**Y73F4A.1, DOMON domain-containing protein Y73F4A.1 in Caenorhabditis elegans**

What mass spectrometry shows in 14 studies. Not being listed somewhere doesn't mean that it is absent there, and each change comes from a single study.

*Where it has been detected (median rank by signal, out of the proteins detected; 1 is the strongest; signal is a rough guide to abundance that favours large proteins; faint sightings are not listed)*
• dauer larva: no. 1300 of 3100 (1 study)
• whole organism: no. 1600 of 4300 (4 studies, 920 to 2600)
• L4 larva: no. 1900 of 6000 (1 study)
• whole body: no. 2000 of 5200 (6 studies, 960 to 2800)
• young adult: no. 3500 of 5400 (1 study)
• whole animal: no. 3800 of 6000 (1 study)

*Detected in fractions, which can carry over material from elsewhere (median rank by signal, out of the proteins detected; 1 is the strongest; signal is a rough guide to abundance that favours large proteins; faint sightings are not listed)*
• L4 larva, mitochondria: no. 1400 of 5900 (1 study)

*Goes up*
• single whole adult Caenorhabditis elegans worms | adult day 10 vs adult day 1 | quantified only in Day 10 (n=10)
• single whole adult Caenorhabditis elegans worms | adult day 10 vs adult day 5 | 2-fold (n=10)
• whole adult C. elegans worms | day 5 vs day 1 of adulthood, wild type | 2.5-fold (n=4)
• whole adult C. elegans worms | day 15 vs day 1 of adulthood, wild type | 2.2-fold (n=4)
• whole adult Caenorhabditis elegans worms fed E. coli HT115 | ncl-1 RNAi vs control RNAi at adult day 2 | 1.9-fold (n=5)
• whole adult Caenorhabditis elegans worms fed E. coli HT115 | ncl-1 RNAi vs control RNAi at adult day 6 | 1.5-fold (n=5)

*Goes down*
• whole daf-2(e1370) mutant Caenorhabditis elegans larvae | L3 larvae (exiting dauer) vs dauer larvae | 7.8-fold (n=3)